# GCA (Grancalcin), Homo sapiens [P28676] (entries 1 to 216 of 648)

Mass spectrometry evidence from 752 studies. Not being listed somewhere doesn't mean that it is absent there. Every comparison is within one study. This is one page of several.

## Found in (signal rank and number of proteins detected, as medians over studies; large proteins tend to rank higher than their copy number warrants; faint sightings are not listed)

* vertebra  #60 of 5700 (1 study)
* blood neutrophils  #48 of 3500 (10 studies, middle half 35 to 65)
* vertebra bone marrow  #62 of 5400 (1 study)
* pelvis  #64 of 5400 (1 study)
* pelvis bone marrow  #88 of 5500 (1 study)
* white blood cells  #56 of 2100 (2 studies, 50 to 62)
* neutrophils  #67 of 2900 (5 studies, 48 to 460)
* low-density neutrophils  #77 of 3200 (1 study)
* gingival crevicular fluid (Homo sapiens with microbial community)  #95 of 2500 (1 study)
* feces (microbial community with Homo sapiens)  #99 of 1600 (1 study)
* skull  #170 of 4200 (2 studies, 120 to 220)
* skull bone marrow  #190 of 4300 (1 study)
* leukocytes  #97 of 880 (1 study)
* peripheral blood AML blasts  #280 of 5500 (1 study)
* stem cell-derived islets  #340 of 4700 (1 study)
* peripheral blood leukemia cells  #400 of 5600 (3 studies, 360 to 1100)
* gastric tumor stroma  #220 of 1500 (1 study)
* dental plaque (microbial community with Homo sapiens)  #310 of 2500 (1 study)
* drain fluid  #250 of 1500 (1 study)
* mobilized peripheral blood CD34+ cells  #670 of 8300 (1 study)
* vertebral bone  #140 of 360 (1 study)
* gastric tumor tissue immune cells  #300 of 1600 (1 study)
* saliva (microbial community with Homo sapiens)  #260 of 1200 (2 studies, 73 to 460)
* bone marrow  #480 of 3800 (2 studies, 310 to 640)
* kidney stone  #160 of 400 (1 study)
* wound fluid  #220 of 750 (1 study)
* vertebral bone marrow  #220 of 760 (1 study)
* surgical drain fluid  #340 of 1700 (1 study)
* thrombus  #360 of 1800 (2 studies, 220 to 490)
* liver metastasis  #710 of 7000 (1 study)
* AML blasts  #690 of 5800 (2 studies, 660 to 720)
* monocytes  #490 of 2900 (4 studies, 320 to 680)
* sputum  #290 of 960 (3 studies, 55 to 460)
* leukemic stem/progenitor cells  #840 of 7800 (1 study)
* AML cells  #760 of 6000 (3 studies, 450 to 3100)
* gastric tumor tissue  #400 of 1500 (1 study)
* occipital artery  #670 of 4200 (1 study)
* uterine fluid  #510 of 2400 (1 study)
* monocytes (Homo sapiens with Zika virus)  #580 of 2800 (1 study)
* NCI-H660 cells  #1100 of 9500 (1 study)
* MUTZ-3 cells  #730 of 4200 (1 study)
* lung alveoli  #480 of 1700 (1 study)
* saliva  #330 of 770 (7 studies, 280 to 540)
* monocyte-derived mature dendritic cells  #750 of 3900 (1 study)
* meninges  #700 of 3100 (1 study)
* monocyte-derived mature dendritic cells (Homo sapiens with Human alphaherpesvirus 1)  #800 of 3900 (1 study)
* telencephalic organoids  #1000 of 5900 (1 study)
* head and neck squamous cell carcinoma tumor  #1300 of 9200 (1 study)
* rectal cancer  #850 of 4000 (1 study)
* bone marrow leukemic blasts  #620 of 2200 (1 study)
* monocyte-derived mature dendritic cells (Homo sapiens with Human alphaherpesvirus 2)  #850 of 3900 (1 study)
* lung  #960 of 4700 (7 studies, 490 to 1800)
* temporal artery  #910 of 4200 (1 study)
* exocrine pancreas parenchyma  #1100 of 5900 (1 study)
* monocyte-derived dendritic cells  #660 of 2100 (1 study)
* bone marrow reticulocytes  #600 of 1700 (1 study)
* double-positive cells  #1100 of 5800 (1 study)
* ocular surface  #600 of 1600 (1 study)
* mature monocyte-derived dendritic cells (Homo sapiens with human herpesvirus 1)  #920 of 3800 (1 study)
* intervertebral disc (Homo sapiens with Mycobacterium tuberculosis)  #560 of 1400 (1 study)
* pancreatic duct-like organoids  #1100 of 5200 (2 studies, 960 to 1200)
* mature monocyte-derived dendritic cells  #950 of 3800 (1 study)
* BT-20 cells  #970 of 4000 (1 study)
* medulloblastoma tumor  #1400 of 8300 (1 study)
* colon goblet cells  #1300 of 6800 (1 study)
* prostate cancer organoids  #1300 of 7100 (1 study)
* intervertebral disc  #590 of 1400 (1 study)
* iPSC-derived macrophages  #1100 of 4500 (4 studies, 640 to 1800)
* bronchoalveolar lavage fluid  #700 of 1900 (4 studies, 26 to 1100)
* iPSC-derived microglia  #1100 of 4800 (4 studies, 870 to 2100)
* mature monocyte-derived dendritic cells (Homo sapiens with human herpesvirus 2)  #1000 of 3800 (1 study)
* substantia nigra  #1200 of 5200 (1 study)
* Ramos cells  #1100 of 4500 (5 studies, 340 to 1600)
* SKM-1 cells  #1300 of 6000 (1 study)
* colorectal adenoma  #1200 of 5200 (2 studies, 840 to 1500)
* gingival crevicular fluid  #490 of 880 (1 study)
* jejunal enteroids  #1400 of 6700 (1 study)
* CD34+ hematopoietic stem/progenitor cells  #1400 of 7000 (1 study)
* carotid atherosclerotic plaque  #1100 of 4400 (1 study)
* acute myeloid leukemia cells  #1100 of 4300 (1 study)
* macrophages  #1100 of 3600 (2 studies, 940 to 1200)
* chronic lymphocytic leukemia cells  #1100 of 4000 (2 studies)
* microglia  #1500 of 7200 (1 study)
* colorectal tumor  #1100 of 4000 (5 studies, 890 to 1600)
* Purkinje cells  #1000 of 3400 (1 study)
* trophoblast stem cells  #1300 of 5200 (2 studies, 1200 to 1400)
* neurons  #1400 of 5800 (1 study)
* monocyte-derived macrophages  #1100 of 3900 (10 studies, middle half 890 to 1400)
* sperm  #1300 of 5000 (5 studies, 690 to 1700)
* bile duct  #1200 of 4600 (1 study)
* H441 cells  #1600 of 7700 (2 studies, 1300 to 1900)
* lung tumor  #1400 of 5700 (4 studies, 1300 to 1500)
* pancreatic tumor epithelium  #1100 of 3200 (1 study)
* esophagus  #1500 of 5900 (2 studies, 490 to 2400)
* blood  #900 of 2200 (2 studies, 610 to 1200)
* KM12C cells  #1600 of 6800 (1 study)
* exocrine pancreas  #1500 of 5800 (2 studies, 1100 to 1900)
* mature scar  #750 of 1400 (1 study)
* carotid artery  #930 of 2200 (1 study)
* mammary xenograft tumor (Homo sapiens with Mus musculus)  #1800 of 8100 (1 study)
* naive B cells  #1200 of 3300 (2 studies, 960 to 1300)
* LNCaP cells  #1600 of 6400 (4 studies, 710 to 2200)
* jejunal mucosa  #1600 of 6400 (1 study)
* Huh1 cells  #1600 of 5900 (2 studies, 1500 to 1600)
* DLD-1 cells  #1900 of 8900 (3 studies, 1800 to 3100)
* cerebrospinal fluid  #650 of 1000 (1 study)
* patient-derived tumoroids  #1700 of 6600 (1 study)
* CD34+ bone marrow cells  #1300 of 4100 (1 study)
* HL-60 cells  #1300 of 3700 (4 studies, 490 to 2300)
* red blood cells  #630 of 930 (1 study)
* peripheral blood leukocytes  #1300 of 4100 (1 study)
* choroid plexus organoids  #1700 of 6300 (1 study)
* ventricular zone  #1100 of 2600 (1 study)
* HT-29 cells  #1900 of 8300 (4 studies, 1300 to 3700)
* prostate tumor orthograft (Homo sapiens with Mus musculus)  #1100 of 2700 (1 study)
* MDA-MB-415 cells  #1300 of 4000 (1 study)
* renal proximal tubular epithelial cells  #1800 of 7500 (1 study)
* ovarian tumor  #1800 of 7300 (3 studies, 820 to 2300)
* induced pluripotent stem cells  #1900 of 7700 (15 studies, middle half 1200 to 3000)
* pancreatic stroma  #1600 of 5300 (1 study)
* peripheral blood mononuclear cells  #1700 of 5900 (5 studies, 490 to 2700)
* CD8+ T cells  #1200 of 2900 (1 study)
* ovarian carcinoma  #1400 of 4400 (1 study)
* BT-474 cells  #1700 of 5800 (4 studies, 880 to 2900)
* renal proximal tubular epithelial cells (Homo sapiens with BK polyomavirus)  #1900 of 7500 (1 study)
* sonicate fluid  #1200 of 2700 (1 study)
* HEL cells  #1600 of 5500 (1 study)
* craniopharyngioma  #1300 of 3600 (1 study)
* HMy2.C1R cells  #2000 of 7700 (1 study)
* PLB-985 cells  #1700 of 5900 (1 study)
* lung adenocarcinoma cells  #1900 of 7100 (2 studies, 530 to 3200)
* pancreatic tumor  #1600 of 5100 (4 studies, 1200 to 2100)
* mural thrombus  #940 of 1700 (1 study)
* diffuse intrinsic pontine glioma cells  #1300 of 3300 (1 study)
* EBC-1 cells  #1600 of 5000 (2 studies, 1400 to 1800)
* iPSC-derived cardiomyocytes  #1800 of 6400 (4 studies, 1700 to 4000)
* frontal cortex  #1500 of 4100 (3 studies, 1100 to 1900)
* circulating osteoprogenitor cells  #1200 of 2900 (1 study)
* HCT-15 cells  #1800 of 5900 (2 studies, 1300 to 2200)
* SW1463 cells  #2100 of 8600 (1 study)
* neuroepithelial stem cells  #1300 of 3200 (1 study)
* pancreas  #1600 of 4500 (5 studies, 970 to 2000)
* white matter  #1400 of 3600 (3 studies, 1300 to 2100)
* pancreatic β-like cell spheroids  #1100 of 2400 (1 study)
* stratum corneum  #1400 of 3500 (1 study)
* MCF-7 cells  #1700 of 5400 (25 studies, middle half 1300 to 2600)
* AGS cells  #1700 of 5300 (3 studies, 1500 to 1900)
* cardiac endothelial cells  #2200 of 8400 (1 study)
* Calu-3 cells (Homo sapiens with Severe acute respiratory syndrome coronavirus 2)  #2000 of 7400 (4 studies, 1100 to 2800)
* trigeminal ganglion  #1100 of 2300 (1 study)
* aortic valve  #1500 of 3800 (1 study)
* HUVEC  #2200 of 8900 (2 studies, 2100 to 2300)
* iPSC-derived midbrain progenitor cells  #1900 of 6700 (1 study)
* iPSC-derived retinal pigment epithelium  #2100 of 7600 (1 study)
* pancreatic tumor stroma  #1100 of 1900 (1 study)
* skin tumor  #2000 of 6500 (1 study)
* melanoma  #1900 of 6100 (2 studies, 1000 to 2800)
* MDA-MB-231-LM2 cells  #1800 of 5600 (1 study)
* imBMEP-A cells  #1400 of 3500 (1 study)
* cerebral organoids  #1900 of 5700 (8 studies, middle half 1600 to 2100)
* colon  #1600 of 4400 (6 studies, 450 to 2200)
* pancreatic islets  #1900 of 5800 (2 studies, 1500 to 2300)
* CD4+CCR6+ T cells  #1800 of 5000 (1 study)
* dermis  #1200 of 2500 (2 studies, 1100 to 1400)
* ME-1 cells  #1900 of 5800 (1 study)
* Merkel cell carcinoma xenograft tumor (Homo sapiens with Mus musculus)  #2600 of 11000 (1 study)
* thyroid gland  #1600 of 4100 (2 studies, 1200 to 2000)
* tumor interstitial fluid  #1200 of 2200 (1 study)
* iPSC-derived myoblasts  #1900 of 5700 (1 study)
* jejunal enterocytes  #2000 of 6200 (1 study)
* Kasumi-1 cells  #1800 of 5200 (2 studies, 1300 to 2400)
* tear fluid  #1400 of 3100 (4 studies, 1200 to 1600)
* naive T cells  #1900 of 5400 (1 study)
* SK-BR-3 cells  #2000 of 5700 (2 studies, 1400 to 2500)
* alveoli  #970 of 1400 (1 study)
* medulloblastoma  #2300 of 7700 (2 studies, 1400 to 3200)
* umbilical cord blood  #1200 of 2200 (1 study)
* MV4-11 cells  #2100 of 6300 (6 studies, 1200 to 3000)
* MOLM-13 cells  #2300 of 7600 (2 studies, 1800 to 2800)
* pluripotent stem cells  #2000 of 5600 (1 study)
* iPSC-derived midbrain dopaminergic neurons  #2200 of 6800 (2 studies, 780 to 3600)
* thoracic aorta  #2200 of 6800 (1 study)
* hepatic progenitor cells  #1500 of 3400 (1 study)
* glioblastoma cells  #2200 of 6800 (4 studies, 860 to 4400)
* skin  #1700 of 4100 (6 studies, 400 to 1800)
* MM.1S cells  #2200 of 6400 (6 studies, 1700 to 3400)
* DU145 cells  #2100 of 6200 (2 studies, 2000 to 2300)
* colon organoids  #1600 of 3300 (3 studies, 1300 to 2100)
* NB4 cells  #1900 of 4900 (2 studies, 400 to 3400)
* aortic endothelial cells  #2500 of 8600 (1 study)
* PL45 cells  #1400 of 2500 (1 study)
* OCI-Ly1 cells  #2500 of 7900 (1 study)
* MDA-MB-468 cells  #2100 of 5600 (5 studies, 1600 to 3700)
* retinal pigment epithelium  #2300 of 7100 (1 study)
* H460 cells  #2200 of 6500 (1 study)
* MEG-01 cells  #2400 of 7300 (2 studies, 2200 to 2600)
* Calu-3 cells  #2400 of 7400 (2 studies, 1400 to 3400)
* OPM-2 cells  #2500 of 8100 (1 study)
* embryonic stem cells  #2400 of 7200 (5 studies, 1300 to 3700)
* breast  #2300 of 6600 (2 studies, 1500 to 3100)
* urine  #1300 of 2300 (2 studies, 1200 to 1500)
* hepatocyte-like cells  #1600 of 3300 (1 study)
* KM12SM cells  #2300 of 6700 (1 study)
* T47D cells  #2200 of 5700 (4 studies, 1600 to 3700)
* urinary bladder  #1900 of 4600 (1 study)
* GP2d cells  #2400 of 6700 (1 study)
* Caco-2 cells  #2100 of 5200 (5 studies, 360 to 4000)
* kidney  #1700 of 3600 (6 studies, 130 to 2700)
* OCI-AML5 cells  #2200 of 5900 (1 study)
* cerebral cortex  #2100 of 5500 (4 studies, 1000 to 3100)
* Burkitt lymphoma tumor  #2000 of 4900 (1 study)
* placental villi (Homo sapiens with Zika virus)  #1600 of 3200 (1 study)
* SET-2 cells  #2200 of 5900 (1 study)
* RCC4 cells  #2300 of 6300 (1 study)
* medulla oblongata  #1600 of 2900 (1 study)
* ileum  #1700 of 3500 (1 study)